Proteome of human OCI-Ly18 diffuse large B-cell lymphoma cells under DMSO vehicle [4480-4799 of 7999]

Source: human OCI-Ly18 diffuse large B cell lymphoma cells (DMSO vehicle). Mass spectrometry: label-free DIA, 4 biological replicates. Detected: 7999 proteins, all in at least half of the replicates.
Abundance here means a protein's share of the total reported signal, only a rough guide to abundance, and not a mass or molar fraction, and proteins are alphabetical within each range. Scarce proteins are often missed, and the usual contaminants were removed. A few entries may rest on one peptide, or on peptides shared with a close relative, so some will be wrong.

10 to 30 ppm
Phospholipid-transporting ATPase ABCA1 (ABCA1) [O95477]; Short/branched chain specific acyl-CoA dehydrogenase, mitochondrial (ACADSB) [P45954]; Acyl-coenzyme A thioesterase 1 (ACOT1/ACOT2) [Q86TX2]; Adipocyte enhancer-binding protein 1 (AEBP1/CPXM2) [Q8IUX7]; Archaemetzincin-2 (AMZ2) [Q86W34]; AP-4 complex subunit mu-1 (AP4M1) [O00189]; ADP-ribosylation factor GTPase-activating protein 3 (ARFGAP3) [Q9NP61]; Arfaptin-2 (ARFIP2) [P53365]; Armadillo-like helical domain-containing protein 3 (ARMH3) [Q5T2E6]; Autophagy-related protein 2 homolog A (ATG2A) [Q2TAZ0]; Ubiquitin-like modifier-activating enzyme ATG7 (ATG7) [O95352]; Mitochondrial inner membrane protease ATP23 homolog (ATP23) [Q9Y6H3]; Galactosylgalactosylxylosylprotein 3-beta-glucuronosyltransferase 3 (B3GAT3) [O94766]; Beta-1,4-galactosyltransferase 1 (B4GALT1) [P15291]; BEN domain-containing protein 3 (BEND3) [Q5T5X7]; BLOC-1-related complex subunit 5 (BORCS5) [Q969J3].
Breast cancer type 1 susceptibility protein (BRCA1) [P38398]; BTB/POZ domain-containing protein 2 (BTBD2/BTBD1) [Q9BX70]; Calmodulin-lysine N-methyltransferase (CAMKMT) [Q7Z624]; Cyclin-L1 (CCNL1) [Q9UK58]; Cell death-inducing p53-target protein 1 (CDIP1) [Q9H305]; CDP-diacylglycerol--inositol 3-phosphatidyltransferase (CDIPT) [O14735]; Centromere-associated protein E (CENPE) [Q02224]; Centromere protein H (CENPH) [Q9H3R5]; Centrosomal protein of 55 kDa (CEP55) [Q53EZ4]; MICOS complex subunit MIC25 (CHCHD6) [Q9BRQ6]; Protein Churchill (CHURC1) [Q8WUH1]; Cytosolic iron-sulfur assembly component 2B (CIAO2B) [Q9Y3D0]; Protein capicua homolog (CIC) [Q96RK0]; Cip1-interacting zinc finger protein (CIZ1) [Q9ULV3]; Centriolin (CNTRL) [Q7Z7A1]; Ceramide-1-phosphate transfer protein (CPTP) [Q5TA50].
Cytoplasmic tRNA 2-thiolation protein 2 (CTU2) [Q2VPK5]; Pre-mRNA-splicing factor CWC25 homolog (CWC25) [Q9NXE8]; Uncharacterized protein CXorf38 (CXorf38) [Q8TB03]; GATOR1 complex protein DEPDC5 (DEPDC5) [O75140]; Derlin-2 (DERL2/DERL3) [Q9GZP9]; DnaJ homolog subfamily C member 17 (DNAJC17) [Q9NVM6]; DnaJ homolog subfamily C member 21 (DNAJC21) [Q5F1R6]; Deoxynucleotidyltransferase terminal-interacting protein 1 (DNTTIP1) [Q9H147]; Dedicator of cytokinesis protein 10 (DOCK10) [Q96BY6]; Kinetochore-associated protein DSN1 homolog (DSN1) [Q9H410]; D-aminoacyl-tRNA deacylase 1 (DTD1) [Q8TEA8]; Protein EFR3 homolog A (EFR3A) [Q14156]; ETS-related transcription factor Elf-2 (ELF2) [Q15723]; BRCA2-interacting transcriptional repressor EMSY (EMSY) [Q7Z589]; Transcription and mRNA export factor ENY2 (ENY2) [Q9NPA8]; N-acetyltransferase ESCO2 (ESCO2) [Q56NI9].
Exonuclease 1 (EXO1) [Q9UQ84]; Exocyst complex component 6 (EXOC6) [Q8TAG9]; rRNA-processing protein FCF1 homolog (FCF1) [Q9Y324]; Ferritin light chain (FTL) [P02792]; Alpha-(1,6)-fucosyltransferase (FUT8) [Q9BYC5]; Guanylate-binding protein 1 (GBP1) [P32455]; Flap endonuclease GEN homolog 1 (GEN1) [Q17RS7]; Glucocorticoid modulatory element-binding protein 1 (GMEB1) [Q9Y692]; GEM-interacting protein (GMIP) [Q9P107]; Guanine nucleotide-binding protein subunit alpha-11 (GNA11) [P29992]; Golgi SNAP receptor complex member 2 (GOSR2) [O14653]; Glutathione S-transferase Mu 2 (GSTM2/GSTM5) [P28161]; Histone H1.2 (H1-2) [P16403]; 2-hydroxyacyl-CoA lyase 1 (HACL1) [Q9UJ83]; Heme-binding protein 1 (HEBP1) [Q9NRV9]; Beta-hexosaminidase subunit alpha (HEXA) [P06865].
Beta-hexosaminidase subunit beta (HEXB) [P07686]; Protein HIRA (HIRA) [P54198]; Abasic site processing protein HMCES (HMCES) [Q96FZ2]; HMG domain-containing protein 3 (HMGXB3) [Q12766]; Intraflagellar transport protein 74 homolog (IFT74) [Q96LB3]; Integrin alpha-V (ITGAV) [P06756]; Junctophilin-1 (JPH1) [Q9HDC5]; KAT8 regulatory NSL complex subunit 1 (KANSL1) [Q7Z3B3]; Katanin p80 WD40 repeat-containing subunit B1 (KATNB1) [Q9BVA0]; Lysine-specific histone demethylase 2 (KDM1B) [Q8NB78]; LIM domain-binding protein 1 (LDB1) [Q86U70]; Phosphatidate phosphatase LPIN1 (LPIN1) [Q14693]; Lymphocyte antigen 75 (LY75) [O60449]; Core histone macro-H2A.2 (MACROH2A2) [Q9P0M6]; Alpha-mannosidase 2 (MAN2A1) [Q16706]; Mitogen-activated protein kinase kinase kinase kinase 5 (MAP4K5) [Q9Y4K4].
Target of rapamycin complex 2 subunit MAPKAP1 (MAPKAP1) [Q9BPZ7]; Meiosis regulator and mRNA stability factor 1 (MARF1) [Q9Y4F3]; Methyl-CpG-binding domain protein 4 (MBD4) [O95243]; Microspherule protein 1 (MCRS1) [Q96EZ8]; Mediator of RNA polymerase II transcription subunit 14 (MED14) [O60244]; Mediator of RNA polymerase II transcription subunit 16 (MED16) [Q9Y2X0]; Mediator of RNA polymerase II transcription subunit 4 (MED4) [Q9NPJ6]; Maternal embryonic leucine zipper kinase (MELK) [Q14680]; [F-actin]-monooxygenase MICAL3 (MICAL3) [Q7RTP6]; Adenylyltransferase and sulfurtransferase MOCS3 (MOCS3) [O95396]; rRNA methyltransferase 2, mitochondrial (MRM2) [Q9UI43]; Serine/threonine-protein kinase Nek1 (NEK1) [Q96PY6]; Negative elongation factor E (NELFE) [P18615]; Neogenin (NEO1) [Q92859]; Nucleolus and neural progenitor protein (NEPRO) [Q6NW34]; Protein Niban 2 (NIBAN2) [Q96TA1].
NIF3-like protein 1 (NIF3L1) [Q9GZT8]; Nucleoside diphosphate kinase 6 (NME6) [O75414]; Neurogranin (NRGN) [Q92686]; Protein FAN (NSMAF) [Q92636]; E3 SUMO-protein ligase NSE2 (NSMCE2) [Q96MF7]; Protein numb homolog (NUMB) [P49757]; ORC ubiquitin ligase 1 (OBI1) [Q5W0B1]; Origin recognition complex subunit 4 (ORC4) [O43929]; Protein kinase C and casein kinase substrate in neurons protein 3 (PACSIN3) [Q9UKS6]; Partitioning defective 3 homolog (PARD3) [Q8TEW0]; Protein mono-ADP-ribosyltransferase PARP12 (PARP12) [Q9H0J9]; Pterin-4-alpha-carbinolamine dehydratase 2 (PCBD2) [Q9H0N5]; Protocadherin beta-2 (PCDHB2) [Q9Y5E7]; Phosphoglycerate kinase 2 (PGK2) [P07205]; PHD finger protein 14 (PHF14) [O94880]; PHD finger protein 23 (PHF23) [Q9BUL5].
E3 SUMO-protein ligase PIAS4 (PIAS4) [Q8N2W9]; GPI-anchor transamidase component PIGS (PIGS) [Q96S52]; Phosphatidylinositol 4-phosphate 5-kinase type-1 gamma (PIP5K1C/PIP5K1A/PIPSL) [O60331]; GDP-fucose protein O-fucosyltransferase 1 (POFUT1) [Q9H488]; DNA-directed RNA polymerase II subunit RPB11-a (POLR2J/POLR2J2/POLR2J3) [P52435]; Protein phosphatase 1E (PPM1E) [Q8WY54]; Serine/threonine-protein phosphatase 2A 56 kDa regulatory subunit epsilon isoform (PPP2R5E) [Q16537]; Proline-rich protein 12 (PRR12) [Q9ULL5]; Protein PRR14L (PRR14L) [Q5THK1]; Presenilin-1 (PSEN1/PSEN2) [P49768]; Homologous-pairing protein 2 homolog (PSMC3IP) [Q9P2W1]; Ras-related protein Rab-4B (RAB4B) [P61018]; Rab-like protein 2A (RABL2A/RABL2B) [Q9UBK7]; DNA endonuclease RBBP8 (RBBP8) [Q99708]; ATP-dependent DNA helicase Q5 (RECQL5) [O94762]; All-trans-retinol 13,14-reductase (RETSAT) [Q6NUM9].
Chaperone Ric-8B (RIC8B) [Q9NVN3]; Serine/threonine-protein kinase RIO3 (RIOK3) [O14730]; E3 ubiquitin-protein ligase RNF167 (RNF167) [Q9H6Y7]; Mitochondrial mRNA pseudouridine synthase RPUSD3 (RPUSD3) [Q6P087]; Myotubularin-related protein 5 (SBF1) [O95248]; SCY1-like protein 2 (SCYL2) [Q6P3W7]; Selenocysteine insertion sequence-binding protein 2 (SECISBP2) [Q96T21]; Histone-lysine N-methyltransferase SETDB1 (SETDB1) [Q15047]; SHC SH2 domain-binding protein 1 (SHCBP1) [Q8NEM2]; NAD-dependent protein deacetylase sirtuin-1 (SIRT1) [Q96EB6]; SLAM family member 6 (SLAMF6) [Q96DU3]; Mitochondrial glutathione transporter SLC25A40 (SLC25A40) [Q8TBP6]; SLC35A4 upstream open reading frame protein (SLC35A4) [L0R6Q1]; Adenosine 3'-phospho 5'-phosphosulfate transporter 1 (SLC35B2) [Q8TB61]; Zinc transporter ZIP9 (SLC39A9) [Q9NUM3]; Cationic amino acid transporter 3 (SLC7A3) [Q8WY07].
Sortilin (SORT1) [Q99523]; Son of sevenless homolog 1 (SOS1) [Q07889]; Sterol regulatory element-binding protein 2 (SREBF2) [Q12772]; Protein phosphatase Slingshot homolog 2 (SSH2) [Q76I76]; Syntaxin-binding protein 1 (STXBP1) [P61764]; Synaptogyrin-1 (SYNGR1) [O43759]; Transcription initiation factor TFIID subunit 8 (TAF8) [Q7Z7C8]; Transcription initiation factor TFIID subunit 9 (TAF9/TAF9B) [Q16594]; Tudor domain-containing protein 3 (TDRD3) [Q9H7E2]; Dimethyladenosine transferase 2, mitochondrial (TFB2M) [Q9H5Q4]; Complex I assembly factor TIMMDC1, mitochondrial (TIMMDC1) [Q9NPL8]; Transmembrane protein 256 (TMEM256) [Q8N2U0]; Tumor necrosis factor receptor superfamily member 10A (TNFRSF10A) [O00220]; TNFAIP3-interacting protein 1 (TNIP1) [Q15025]; Mitochondrial import receptor subunit TOM7 homolog (TOMM7) [Q9P0U1]; DNA topoisomerase 2-binding protein 1 (TOPBP1) [Q92547].
Thiopurine S-methyltransferase (TPMT) [P51580]; E3 ubiquitin-protein ligase TRIM38 (TRIM38) [O00635]; Tripartite motif-containing protein 5 (TRIM5) [Q9C035]; E3 ubiquitin-protein ligase TRIM65 (TRIM65) [Q6PJ69]; tRNA methyltransferase 10 homolog A (TRMT10A) [Q8TBZ6]; Testis-specific Y-encoded-like protein 5 (TSPYL5) [Q86VY4]; Thioredoxin-interacting protein (TXNIP) [Q9H3M7]; Ubiquitin-conjugating enzyme E2 A (UBE2A) [P49459]; Ubiquitin-conjugating enzyme E2 H (UBE2H) [P62256]; Ubiquitin-like protein 7 (UBL7) [Q96S82]; Ubiquinol-cytochrome c reductase complex assembly factor 2 (UQCC2) [Q9BRT2]; Upstream stimulatory factor 2 (USF2) [Q15853]; Ubiquitin carboxyl-terminal hydrolase 28 (USP28) [Q96RU2]; Vam6/Vps39-like protein (VPS39) [Q96JC1]; WD and tetratricopeptide repeats protein 1 (WDTC1) [Q8N5D0]; NEDD4-like E3 ubiquitin-protein ligase WWP2 (WWP2) [O00308].
Tyrosine-protein kinase Yes (YES1/FYN/LCK) [P07947]; Threonylcarbamoyl-AMP synthase (YRDC) [Q86U90]; Zinc finger MYM-type protein 3 (ZMYM3) [Q14202]; Zinc finger protein 131 (ZNF131) [P52739]; Zinc finger protein 143 (ZNF143/ZNF76) [P52747]; Zinc finger protein 148 (ZNF148) [Q9UQR1]; Zinc finger protein 292 (ZNF292) [O60281]; Zinc finger protein 436 (ZNF436) [Q9C0F3]; Zinc finger protein 654 (ZNF654) [Q8IZM8]; Zinc finger protein 687 (ZNF687) [Q8N1G0]; Protein zyg-11 homolog B (ZYG11B) [Q9C0D3].

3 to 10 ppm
Mitochondrial potassium channel ATP-binding subunit (ABCB8) [Q9NUT2]; Abl interactor 2 (ABI2) [Q9NYB9]; Acetyl-coenzyme A synthetase, cytoplasmic (ACSS2) [Q9NR19]; ATPase family gene 2 protein homolog B (AFG2B) [Q9BVQ7]; Cytosolic carboxypeptidase 1 (AGTPBP1) [Q9UPW5]; Serine/threonine-protein phosphatase 6 regulatory ankyrin repeat subunit B (ANKRD44) [Q8N8A2]; ASNSD1 upstream open reading frame protein (ASDURF) [L0R819]; Phospholipid-transporting ATPase IA (ATP8A1) [Q9Y2Q0]; Cell death regulator Aven (AVEN) [Q9NQS1]; Bcl-2-like protein 11 (BCL2L11) [O43521]; Baculoviral IAP repeat-containing protein 5 (BIRC5) [O15392]; UPF0696 protein C11orf68 (C11orf68) [Q9H3H3]; E3 ubiquitin-protein ligase CBL (CBL) [P22681]; Chromobox protein homolog 8 (CBX8) [Q9HC52]; Coiled-coil domain-containing protein 134 (CCDC134) [Q9H6E4].
Coiled-coil domain-containing protein 9 (CCDC9) [Q9Y3X0]; Cyclin-T2 (CCNT2) [O60583]; B-lymphocyte antigen CD19 (CD19) [P15391]; Leukocyte antigen CD37 (CD37) [P11049]; Centromere protein K (CENPK) [Q9BS16]; Centrosomal protein of 135 kDa (CEP135) [Q66GS9]; Rab proteins geranylgeranyltransferase component A 2 (CHML) [P26374]; Charged multivesicular body protein 3 (CHMP3) [Q9Y3E7]; Dual specificity protein kinase CLK2 (CLK2) [P49760]; COP9 signalosome complex subunit 7a (COPS7A) [Q9UBW8]; Coronin-1B (CORO1B) [Q9BR76]; Cleavage and polyadenylation specificity factor subunit 4 (CPSF4) [O95639]; Cysteine and glycine-rich protein 2 (CSRP2) [Q16527]; Cytoplasmic tRNA 2-thiolation protein 1 (CTU1) [Q7Z7A3]; DDB1- and CUL4-associated factor 8 (DCAF8) [Q5TAQ9].
ATP synthase subunit s, mitochondrial (DMAC2L) [Q99766]; Auxilin (DNAJC6) [O75061]; Dedicator of cytokinesis protein 11 (DOCK11) [Q5JSL3]; EH domain-binding protein 1-like protein 1 (EHBP1L1) [Q8N3D4]; Endonuclease G, mitochondrial (ENDOG) [Q14249]; General transcription and DNA repair factor IIH helicase/translocase subunit XPB (ERCC3) [P19447]; Electron transfer flavoprotein-ubiquinone oxidoreductase, mitochondrial (ETFDH) [Q16134]; Protein FAM118B (FAM118B) [Q9BPY3]; F-box DNA helicase 1 (FBH1) [Q8NFZ0]; Galactose mutarotase (GALM) [Q96C23]; GRIP and coiled-coil domain-containing protein 2 (GCC2) [Q8IWJ2]; Glutamate--cysteine ligase regulatory subunit (GCLM) [P48507]; Glucosamine-6-phosphate deaminase 2 (GNPDA2) [Q8TDQ7]; Golgi membrane protein 1 (GOLM1) [Q8NBJ4]; EKC/KEOPS complex subunit GON7 (GON7) [Q9BXV9].
E3 ISG15--protein ligase HERC5 (HERC5) [Q9UII4]; SWI/SNF-related matrix-associated actin-dependent regulator of chromatin subfamily E member 1-related (HMG20B) [Q9P0W2]; Protein Hook homolog 3 (HOOK3) [Q86VS8]; BLOC-3 complex member HPS1 (HPS1) [Q92902]; Intraflagellar transport protein 56 (IFT56) [A0AVF1]; INO80 complex subunit E (INO80E) [Q8NBZ0]; Integrator complex subunit 12 (INTS12) [Q96CB8]; Integrator complex subunit 2 (INTS2) [Q9H0H0]; Probable JmjC domain-containing histone demethylation protein 2C (JMJD1C) [Q15652]; BTB/POZ domain-containing protein KCTD5 (KCTD5) [Q9NXV2]; Lysine-specific demethylase 5C (KDM5C/KDM5D) [P41229]; Kinesin light chain 4 (KLC4) [Q9NSK0]; Histone-lysine N-methyltransferase 2A (KMT2A) [Q03164]; Lysocardiolipin acyltransferase 1 (LCLAT1) [Q6UWP7]; Protein LRATD2 (LRATD2) [Q96KN1].
Protein MANBAL (MANBAL) [Q9NQG1]; Mitogen-activated protein kinase kinase kinase 20 (MAP3K20) [Q9NYL2]; Membrane-bound glycerophospholipid O-acyltransferase 2 (MBOAT2) [Q6ZWT7]; Myocyte-specific enhancer factor 2A (MEF2A) [Q02078]; [F-actin]-monooxygenase MICAL1 (MICAL1) [Q8TDZ2]; DNA-3-methyladenine glycosylase (MPG) [P29372]; MRG/MORF4L-binding protein (MRGBP) [Q9NV56]; Methylsterol monooxygenase 1 (MSMO1) [Q15800]; Mitochondrial ribosome-associated GTPase 1 (MTG1) [Q9BT17]; Unconventional myosin-XIX (MYO19) [Q96H55]; Unconventional myosin-Id (MYO1D) [O94832]; N-alpha-acetyltransferase 40 (NAA40) [Q86UY6]; Next to BRCA1 gene 1 protein (NBR1) [Q14596]; NFATC2-interacting protein (NFATC2IP) [Q8NCF5]; Nuclear factor of activated T-cells, cytoplasmic 4 (NFATC4) [Q14934].
Neurolysin, mitochondrial (NLN) [Q9BYT8]; Histone-lysine N-methyltransferase NSD3 (NSD3) [Q9BZ95]; 7-methylguanosine phosphate-specific 5'-nucleotidase (NT5C3B) [Q969T7]; Oxysterol-binding protein-related protein 3 (OSBPL3) [Q9H4L5]; ATPase PAAT (PAAT) [Q9H8K7]; mRNA (2'-O-methyladenosine-N(6)-)-methyltransferase (PCIF1) [Q9H4Z3]; POU domain, class 2, transcription factor 1 (POU2F1/POU2F2/POU2F3) [P14859]; Protoporphyrinogen oxidase (PPOX) [P50336]; PRA1 family protein 2 (PRAF2) [O60831]; Ras-related protein Rab-24 (RAB24) [Q969Q5]; Ras-related protein Rab-4A (RAB4A) [P20338]; Cell cycle checkpoint protein RAD17 (RAD17) [O75943]; Serine hydrolase RBBP9 (RBBP9) [O75884]; RAB7A-interacting MON1-CCZ1 complex subunit 1 (RIMOC1) [A6NDU8]; NAD(P)H oxidoreductase RTN4IP1, mitochondrial (RTN4IP1) [Q8WWV3].
Sphingosine 1-phosphate receptor 4 (S1PR4) [O95977]; SAC3 domain-containing protein 1 (SAC3D1) [A6NKF1]; Sentrin-specific protease 6 (SENP6) [Q9GZR1]; Histone-lysine N-methyltransferase SETD1A (SETD1A/SETD1B) [O15047]; SH3 domain-binding protein 5-like (SH3BP5L) [Q7L8J4]; E3 ubiquitin-protein ligase SHPRH (SHPRH) [Q149N8]; Spindle and kinetochore-associated protein 2 (SKA2) [Q8WVK7]; Schlafen family member 5 (SLFN5) [Q08AF3]; Mothers against decapentaplegic homolog 5 (SMAD5) [Q99717]; SWI/SNF-related matrix-associated actin-dependent regulator of chromatin subfamily A-like protein 1 (SMARCAL1) [Q9NZC9]; Signal transducer and activator of transcription 5B (STAT5B) [P51692]; Syntaxin-10 (STX10) [O60499]; Syntaxin-6 (STX6) [O43752]; Transforming acidic coiled-coil-containing protein 1 (TACC1) [O75410]; Transcriptional adapter 3 (TADA3) [O75528].
Transmembrane and ubiquitin-like domain-containing protein 1 (TMUB1) [Q9BVT8]; Tumor protein p53-inducible protein 11 (TP53I11) [O14683]; Tumor protein D53 (TPD52L1) [Q16890]; Trafficking protein particle complex subunit 1 (TRAPPC1) [Q9Y5R8]; Tripartite motif-containing protein 26 (TRIM26) [Q12899]; E3 ubiquitin-protein ligase TRIM41 (TRIM41) [Q8WV44]; Thyroid receptor-interacting protein 6 (TRIP6) [Q15654]; Thiosulfate:glutathione sulfurtransferase (TSTD1) [Q8NFU3]; Tetratricopeptide repeat protein 7A (TTC7A) [Q9ULT0]; Thioredoxin-like protein 4A (TXNL4A) [P83876]; S-adenosyl-L-methionine-dependent tRNA 4-demethylwyosine synthase TYW1 (TYW1) [Q9NV66]; UDP-N-acetylhexosamine pyrophosphorylase-like protein 1 (UAP1L1) [Q3KQV9]; Ubiquitin-associated domain-containing protein 2 (UBAC2) [Q8NBM4]; Uridine-cytidine kinase-like 1 (UCKL1) [Q9NWZ5]; Unconventional prefoldin RPB5 interactor 1 (URI1) [O94763].
Ubiquitin carboxyl-terminal hydrolase 4 (USP4) [Q13107]; rRNA-processing protein UTP23 homolog (UTP23) [Q9BRU9]; Vacuolar ATPase assembly protein VMA12 (VMA12) [Q8N511]; WAS protein family homolog 6 (WASH6P/WASH3P/WASH2P) [Q9NQA3]; WD repeat-containing protein 13 (WDR13) [Q9H1Z4]; WD repeat-containing protein 89 (WDR89) [Q96FK6]; Zinc finger CCCH domain-containing protein 7B (ZC3H7B) [Q9UGR2]; Zinc finger protein 37 homolog (ZFP37) [Q9Y6Q3]; Zinc finger CCCH-type with G patch domain-containing protein (ZGPAT) [Q8N5A5]; Zinc finger protein 445 (ZNF445/ZNF845/ZNF90/…) [P59923]; Zinc finger protein 691 (ZNF691) [Q5VV52]; Zinc finger protein 740 (ZNF740) [Q8NDX6]; Zinc finger HIT domain-containing protein 3 (ZNHIT3) [Q15649].